GLN5 Glutamine synthetase root isozyme 4 in Zea mays

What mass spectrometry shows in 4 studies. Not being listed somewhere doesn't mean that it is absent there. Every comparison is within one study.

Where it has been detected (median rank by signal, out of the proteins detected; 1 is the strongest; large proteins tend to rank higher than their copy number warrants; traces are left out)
* root (Zea mays with Herbaspirillum seropedicae)  no. 240 of 1000 (1 study)
* callus  no. 330 of 1400 (1 study)

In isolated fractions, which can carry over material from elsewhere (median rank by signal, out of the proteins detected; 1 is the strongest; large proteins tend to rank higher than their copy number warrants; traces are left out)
* leaf, depleted of abundant proteins  no. 96 of 2100 (1 study)
* root apoplast, apoplastic fluid  no. 170 of 1200 (1 study)

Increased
* callus induced from immature embryo (one month) vs immature embryo — callus induced in culture from immature zygotic embryos of maize Tuxpeño VS-535 vs immature zygotic embryos of maize Tuxpeño VS-535 — quantified only in Callus from immature (n=3)
* callus induced from mature embryo (one month) vs mature embryo — callus induced in culture from mature zygotic embryos of maize Tuxpeño VS-535 vs mature zygotic embryos of maize Tuxpeño VS-535 — quantified only in Callus from mature (n=3)
* drought (10 days) vs well-watered, in inbred B73 — RuBisCO-depleted leaf extracts of maize inbred B73 — 1.7x (n=3)